**s100a1, Protein S100 in Danio rerio [A3KH13]**

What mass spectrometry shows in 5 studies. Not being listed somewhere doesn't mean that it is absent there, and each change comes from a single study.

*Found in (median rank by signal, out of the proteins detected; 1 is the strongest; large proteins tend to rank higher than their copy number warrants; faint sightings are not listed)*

• endothelial cells; #160 of 2000 (1 study)
• larval trunk; #1300 of 5700 (1 study)
• embryo; #2400 of 3800 (1 study)
• larva; #4100 of 6000 (1 study)

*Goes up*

• deyolked whole zebrafish larvae; eif2b3 knockout vs wild type: 1.6x (n=3)